Title: Canis lupus CD44 antigen (CD44)

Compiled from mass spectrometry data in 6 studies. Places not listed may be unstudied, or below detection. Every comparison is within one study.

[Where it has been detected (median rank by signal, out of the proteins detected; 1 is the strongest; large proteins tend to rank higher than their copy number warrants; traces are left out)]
- endothelial colony-forming cells | rank 230 of 7200 (1 study)
- mammary tumor | rank 140 of 2000 (1 study)
- cerebrospinal fluid | rank 190 of 1000 (1 study)
- MDCK cells (Canis lupus familiaris with Influenza A virus) | rank 350 of 1300 (1 study)
- SI-6 cells (Canis lupus familiaris with Influenza A virus) | rank 490 of 1300 (1 study)

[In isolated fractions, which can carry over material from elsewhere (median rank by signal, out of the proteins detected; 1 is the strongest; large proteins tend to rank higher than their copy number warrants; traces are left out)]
- dog uterine stromal cells, extracellular vesicles | rank 410 of 2200 (1 study)

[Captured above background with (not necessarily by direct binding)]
- streptavidin pull-downs of APEX2 proximity-labelled proteins from MDCK-II cells | Pals1-APEX2-EGFP with H2O2 (0 min) vs no-peroxide control | quantified only in Pals1 0 min (n=3)

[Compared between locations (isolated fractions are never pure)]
- pooled cerebrospinal fluid from dogs | SEC fraction 3 (EV-enriched) vs intact CSF | 15× lower (n=3)